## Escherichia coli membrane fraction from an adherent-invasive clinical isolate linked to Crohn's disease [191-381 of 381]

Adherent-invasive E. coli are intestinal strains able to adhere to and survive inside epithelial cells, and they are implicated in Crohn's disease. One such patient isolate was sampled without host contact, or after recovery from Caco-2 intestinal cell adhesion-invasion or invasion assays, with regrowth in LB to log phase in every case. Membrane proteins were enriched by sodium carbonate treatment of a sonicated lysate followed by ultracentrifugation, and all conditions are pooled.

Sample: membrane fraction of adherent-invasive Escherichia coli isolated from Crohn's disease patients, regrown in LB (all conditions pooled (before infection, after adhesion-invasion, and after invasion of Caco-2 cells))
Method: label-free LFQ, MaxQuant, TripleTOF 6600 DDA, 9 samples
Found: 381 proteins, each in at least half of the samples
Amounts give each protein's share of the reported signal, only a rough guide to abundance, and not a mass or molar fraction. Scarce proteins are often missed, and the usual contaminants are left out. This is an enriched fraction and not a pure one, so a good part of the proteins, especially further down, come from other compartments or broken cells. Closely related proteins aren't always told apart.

191. KZO84050.1 (phosphatidylserine decarboxylase); 890 ppm
192. KZO83108.1 (hypothetical protein TH54_16310); 890 ppm
193. KZO84558.1 (glutaredoxin); 890 ppm
194. KZO83147.1 (GTP-binding protein); 880 ppm
195. KZO83991.1 (D-alanyl-D-alanine carboxypeptidase); 870 ppm
196. KZO82214.1 (ATP F0F1 synthase subunit C); 860 ppm
197. KZO85303.1 (universal stress protein UspE); 850 ppm
198. KZO87565.1 (seryl-tRNA synthetase); 850 ppm
199. KZO86756.1 (3-oxoacyl-ACP synthase); 840 ppm
200. KZO86725.1 (NADH dehydrogenase); 840 ppm
201. KZO82511.1 (membrane protein insertase); 830 ppm
202. KZO83969.1 (universal stress protein UspG); 830 ppm
203. KZO83152.1 (dihydroxyacetone kinase); 810 ppm
204. KZO87821.1 (membrane protein); 810 ppm
205. KZO81431.1 (periplasmic protein); 790 ppm
206. KZO86718.1 (protein ElaB); 780 ppm
207. KZO82595.1 (50S ribosomal protein L24); 780 ppm
208. KZO86961.1 (lipoprotein); 760 ppm
209. KZO87804.1 (argininosuccinate synthase); 750 ppm
210. KZO84378.1 (hypothetical protein TH54_11865); 750 ppm
211. KZO86538.1 (30S ribosomal protein S12); 740 ppm
212. KZO84568.1 (tyrosyl-tRNA synthetase); 740 ppm
213. KZO84238.1 (30S ribosomal protein S6); 730 ppm
214. KZO82404.1 (acid-resistance protein); 730 ppm
215. KZO87766.1 (hypothetical protein TH54_00165); 720 ppm
216. KZO87198.1 (pyruvate kinase); 720 ppm
217. KZO84724.1 (transcriptional regulator PhoB); 710 ppm
218. KZO82510.1 (cysteine desulfhydrase); 700 ppm
219. KZO84085.1 (fumarate hydratase); 700 ppm
220. KZO85855.1 (UDP-glucose 4-epimerase); 700 ppm
221. KZO87005.1 (inositol monophosphatase); 690 ppm
222. KZO85851.1 (6-phosphogluconate dehydrogenase); 680 ppm
223. KZO87241.1 (membrane protein); 670 ppm
224. KZO81563.1 (hypothetical protein TH54_22095); 670 ppm
225. KZO83015.1 (lysine--tRNA ligase); 670 ppm
226. KZO81845.1 (transcription antiterminator NusG); 650 ppm
227. KZO84236.1 (30S ribosomal protein S18); 630 ppm
228. KZO82526.1 (heat shock protein IbpA); 630 ppm
229. KZO82604.1 (preprotein translocase subunit SecY); 620 ppm
230. KZO82686.1 (aspartate kinase); 620 ppm
231. KZO83350.1 (membrane protein); 620 ppm
232. KZO84510.1 (phenylalanine--tRNA ligase); 620 ppm
233. KZO87485.1 (NAD(P)H:quinone oxidoreductase); 610 ppm
234. KZO84072.1 (C4-dicarboxylate transporter); 610 ppm
235. KZO87940.1 (hydrogenase 2 large subunit); 610 ppm
236. KZO88036.1 (phospholipid ABC transporter substrate-binding protein); 610 ppm
237. KZO87304.1 (hypothetical protein TH54_03420); 600 ppm
238. KZO86301.1 (pantoate--beta-alanine ligase); 600 ppm
239. KZO84508.1 (translation initiation factor IF-3); 600 ppm
240. KZO83953.1 (lipoyl synthase); 590 ppm
241. KZO83419.1 (aldehyde dehydrogenase); 590 ppm
242. KZO82021.1 (glyceraldehyde-3-phosphate dehydrogenase); 590 ppm
243. KZO82123.1 (chaperone protein HchA); 590 ppm
244. KZO83348.1 (proline--tRNA ligase); 580 ppm
245. KZO84519.1 (PEP synthetase regulatory protein); 580 ppm
246. KZO83822.1 (isocitrate lyase); 580 ppm
247. KZO86696.1 (sn-glycerol-3-phosphate transporter); 570 ppm
248. KZO83858.1 (single-stranded DNA-binding protein); 560 ppm
249. KZO87292.1 (NAD synthetase); 550 ppm
250. KZO81761.1 (membrane protein); 550 ppm
251. KZO83325.1 (2,3,4,5-tetrahydropyridine-2,6-carboxylate N-succinyltransferase); 550 ppm
252. KZO87216.1 (prop expression regulator); 550 ppm
253. KZO87984.1 (polysialic acid transporter); 540 ppm
254. KZO84904.1 (adenylosuccinate lyase); 540 ppm
255. KZO83627.1 (cation:proton antiport protein); 540 ppm
256. KZO84541.1 (murein L,D-transpeptidase); 530 ppm
257. KZO81372.1 (acyl-CoA dehydrogenase); 520 ppm
258. KZO81590.1 (nitrate reductase); 520 ppm
259. KZO81615.1 (malonic semialdehyde reductase); 510 ppm
260. KZO85679.1 (30S ribosomal protein S16); 510 ppm
261. KZO82807.1 (antiporter); 510 ppm
262. KZO85657.1 (hypothetical protein TH54_08120); 510 ppm
263. KZO83335.1 (molecular chaperone); 510 ppm
264. KZO82654.1 (molecular chaperone DnaJ); 510 ppm
265. KZO82734.1 (succinate dehydrogenase); 500 ppm
266. KZO83851.1 (quinone oxidoreductase); 490 ppm
267. KZO82057.1 (hypothetical protein TH54_19830); 490 ppm
268. KZO85678.1 (signal recognition particle); 480 ppm
269. KZO84105.1 (phosphonate ABC transporter ATP-binding protein); 480 ppm
270. KZO84099.1 (phosphonate ABC transporter ATP-binding protein); 480 ppm
271. KZO86726.1 (NADH:ubiquinone oxidoreductase); 480 ppm
272. KZO84893.1 (lipoprotein ABC transporter ATP-binding protein); 480 ppm
273. KZO85058.1 ((p)ppGpp synthetase); 480 ppm
274. KZO87508.1 (hydrogenase); 480 ppm
275. KZO85648.1 (transcriptional repressor MprA); 470 ppm
276. KZO83755.1 (50S ribosomal protein L25); 460 ppm
277. KZO82749.1 (translocation protein TolB); 460 ppm
278. KZO81763.1 (transcriptional regulator); 450 ppm
279. KZO87555.1 (3-phosphoserine/phosphohydroxythreonine aminotransferase); 450 ppm
280. KZO86533.1 (peptidylprolyl isomerase); 440 ppm
281. KZO82862.1 (peptidylprolyl isomerase); 440 ppm
282. KZO87233.1 (serine dehydratase); 440 ppm
283. KZO86103.1 (phosphoglyceromutase); 440 ppm
284. KZO88046.1 (hypothetical protein TH54_01400); 440 ppm
285. KZO85414.1 (transcriptional regulator); 410 ppm
286. KZO86949.1 (transaldolase); 410 ppm
287. KZO84227.1 (peptidylprolyl isomerase); 410 ppm
288. KZO81630.1 (AMP nucleosidase); 410 ppm
289. KZO86776.1 (ABC transporter permease); 400 ppm
290. KZO87525.1 (dihydroorotate dehydrogenase); 390 ppm
291. KZO83114.1 (adenosine deaminase); 390 ppm
292. KZO86964.1 (thiol peroxidase); 390 ppm
293. KZO86727.1 (NADH dehydrogenase); 390 ppm
294. KZO81986.1 (ubiquinone biosynthesis protein UbiB); 380 ppm
295. KZO83977.1 (carbon starvation protein A); 380 ppm
296. KZO87782.1 (ribosome hibernation promoting factor HPF); 380 ppm
297. KZO85654.1 (glycine/betaine ABC transporter ATP-binding protein); 380 ppm
298. KZO87539.1 (aromatic amino acid aminotransferase); 380 ppm
299. KZO82418.1 (membrane protein); 370 ppm
300. KZO85077.1 (hypothetical protein TH54_09910); 370 ppm
301. KZO86751.1 (acetyl-CoA carboxylase subunit beta); 370 ppm
302. KZO84576.1 (hypothetical protein TH54_11460); 370 ppm
303. KZO82306.1 (short-chain dehydrogenase); 360 ppm
304. KZO84856.1 (lipoprotein); 360 ppm
305. KZO84382.1 (2-amino-3-ketobutyrate CoA ligase); 360 ppm
306. KZO88001.1 (hypothetical protein TH54_01720); 360 ppm
307. KZO84101.1 (carbon-phosphorus lyase complex subunit); 360 ppm
308. KZO82055.1 (hypothetical protein TH54_19815); 360 ppm
309. KZO84104.1 (phosphonate C-P lyase system protein PhnK); 350 ppm
310. KZO83234.1 (membrane protein); 350 ppm
311. KZO85601.1 (sulfate adenylyltransferase subunit 2); 350 ppm
312. KZO86297.1 (multidrug ABC transporter ATP-binding protein); 350 ppm
313. KZO81825.1 (pyruvate-flavodoxin oxidoreductase); 340 ppm
314. KZO83311.1 (bifunctional glycosyl transferase/transpeptidase); 330 ppm
315. KZO83570.1 (aspartyl-tRNA synthetase); 330 ppm
316. KZO82614.1 (large-conductance mechanosensitive channel); 320 ppm
317. KZO86732.1 (hypothetical protein TH54_04595); 320 ppm
318. KZO86481.1 (Fe/S biogenesis protein NfuA); 310 ppm
319. KZO86461.1 (glycerophosphodiester phosphodiesterase); 310 ppm
320. KZO87536.1 (aminopeptidase N); 300 ppm
321. KZO81918.1 (phosphoglucomutase); 300 ppm
322. KZO82156.1 (pyruvate dehydrogenase); 290 ppm
323. KZO87219.1 (transcriptional regulator); 290 ppm
324. KZO84379.1 (phosphoglyceromutase); 290 ppm
325. KZO86729.1 (5-nucleotidase); 290 ppm
326. KZO83631.1 (glutaminase); 280 ppm
327. KZO85304.1 (transcriptional regulator); 280 ppm
328. KZO83140.1 (2-dehydro-3-deoxyphosphooctonate aldolase); 280 ppm
329. KZO87551.1 (integration host factor subunit beta); 280 ppm
330. KZO83942.1 (hypothetical protein TH54_13270); 270 ppm
331. KZO86989.1 (histidine--tRNA ligase); 270 ppm
332. KZO87791.1 (UDP-N-acetylglucosamine 1-carboxyvinyltransferase); 270 ppm
333. KZO86058.1 (glutamine ABC transporter ATP-binding protein); 270 ppm
334. KZO87031.1 (GTP-binding protein Era); 270 ppm
335. KZO83553.1 (chemotaxis protein CheW); 270 ppm
336. KZO83169.1 (cell division topological specificity factor MinE); 260 ppm
337. KZO85244.1 (hypothetical protein TH54_09145); 260 ppm
338. KZO87550.1 (lipid transporter ATP-binding/permease); 260 ppm
339. KZO83624.1 (ferrochelatase); 260 ppm
340. KZO86295.1 (hypoxanthine phosphoribosyltransferase); 250 ppm
341. lacZ (Beta-galactosidase); 250 ppm
342. KZO86541.1 (cell division protein FtsX); 250 ppm
343. KZO86081.1 (excinuclease ABC subunit B); 250 ppm
344. KZO82519.1 (hypothetical protein TH54_18150); 250 ppm
345. KZO87811.1 (DEAD/DEAH box helicase); 250 ppm
346. KZO84914.1 (transcription-repair coupling factor); 240 ppm
347. KZO81923.1 (ferric uptake regulator); 230 ppm
348. KZO86753.1 (semialdehyde dehydrogenase); 230 ppm
349. KZO85845.1 (imidazoleglycerol-phosphate dehydratase); 230 ppm
350. KZO85610.1 (RNA polymerase sigma factor RpoS); 230 ppm
351. KZO84107.1 (aminoalkylphosphonic acid N-acetyltransferase); 230 ppm
352. KZO81987.1 (ubiquinone biosynthesis methyltransferase UbiE); 220 ppm
353. KZO86259.1 (transcriptional regulator); 210 ppm
354. KZO84878.1 (3-oxoacyl-ACP synthase); 200 ppm
355. KZO87522.1 (ABC transporter ATPase); 200 ppm
356. KZO83857.1 (excinuclease ABC subunit A); 200 ppm
357. KZO88012.1 (arginine decarboxylase); 200 ppm
358. KZO87217.1 (carboxy-terminal protease); 190 ppm
359. KZO83521.1 (flagellin); 190 ppm
360. KZO81382.1 (glutamyl-tRNA ligase); 190 ppm
361. KZO87998.1 (L-asparaginase II); 180 ppm
362. KZO84258.1; 180 ppm
363. KZO87994.1 (tRNA (guanine-N7)-methyltransferase); 180 ppm
364. KZO82678.1 (DNA repair protein RadA); 180 ppm
365. KZO84698.1 (nucleotide-binding protein); 180 ppm
366. KZO87861.1 (membrane protein); 170 ppm
367. KZO84060.1 (membrane protein); 160 ppm
368. KZO85229.1 (peptide ABC transporter ATP-binding protein); 150 ppm
369. KZO82600.1 (50S ribosomal protein L18); 150 ppm
370. KZO82664.1 (threonine synthase); 140 ppm
371. KZO85653.1 (glycine/betaine ABC transporter permease); 140 ppm
372. KZO87963.1 (Accessory colonization factor AcfD); 130 ppm
373. KZO82865.1 (ATP-dependent RNA helicase RhlB); 100 ppm
374. KZO85471.1 (sulfate ABC transporter substrate-binding protein); 95 ppm
375. KZO82806.1 (methionine--tRNA ligase); 89 ppm
376. KZO81588.1 (nitrate reductase); 83 ppm
377. KZO81788.1 (C4-dicarboxylate transporter); 75 ppm
378. KZO87892.1 (hypothetical protein TH54_01045); 71 ppm
379. KZO84537.1 (cysteine desulfurase); 62 ppm
380. KZO85660.1 (DNA-binding protein); 61 ppm
381. KZO81796.1 (glutamate decarboxylase, partial); 59 ppm